**P0655A07.5-2 (Peptidyl-prolyl cis-trans isomerase), Oryza sativa [A0A0P0X163]**

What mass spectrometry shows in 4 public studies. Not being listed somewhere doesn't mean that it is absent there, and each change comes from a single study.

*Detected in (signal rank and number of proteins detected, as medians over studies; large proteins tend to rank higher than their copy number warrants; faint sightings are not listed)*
  seed [rank 200 of 6000 (1 study)]
  leaf [rank 540 of 7800 (3 studies, 310 to 6300)]
  cultured cells [rank 330 of 1900 (1 study)]

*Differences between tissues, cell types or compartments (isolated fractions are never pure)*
  seed vs leaf — Oryza sativa — 2.5× higher (n=3)